# Macaca mulatta HSPA12A – Heat shock 70 kDa protein 12A

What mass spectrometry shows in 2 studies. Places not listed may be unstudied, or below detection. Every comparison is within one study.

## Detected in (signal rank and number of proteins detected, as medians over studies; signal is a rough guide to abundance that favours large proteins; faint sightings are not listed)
* frontal pole [rank 430 of 6000 (1 study)]
* superior temporal gyrus [rank 430 of 6000 (1 study)]
* hypothalamus [rank 450 of 6100 (1 study)]
* entorhinal cortex [rank 290 of 1300 (1 study)]
* dorsolateral prefrontal cortex [rank 310 of 1100 (1 study)]
* primary visual cortex [rank 320 of 1200 (1 study)]
* carotid artery [rank 990 of 4500 (1 study)]
* ovary [rank 1000 of 4400 (1 study)]
* uterus [rank 1700 of 4800 (1 study)]
* fallopian tube [rank 2100 of 6400 (1 study)]
* thyroid gland [rank 1900 of 5000 (1 study)]
* duodenum [rank 2300 of 5900 (1 study)]
* thymus [rank 2700 of 6800 (1 study)]
* heart [rank 1900 of 3300 (1 study)]
* pituitary gland [rank 4600 of 7200 (1 study)]